== Chlorocebus sabaeus Replication timing regulatory factor 1 (RIF1) ==

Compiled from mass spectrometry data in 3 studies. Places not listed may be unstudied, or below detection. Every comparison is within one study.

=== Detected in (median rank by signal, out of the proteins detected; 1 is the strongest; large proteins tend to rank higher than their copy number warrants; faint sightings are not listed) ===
- Vero E6 cells (Chlorocebus sabaeus with Severe acute respiratory syndrome coronavirus 2) | no. 750 of 5200 (2 studies, 480 to 1000)
- Vero E6 cells | no. 760 of 5100 (2 studies, 320 to 1200)
- COS-7 cells | no. 2000 of 7900 (1 study)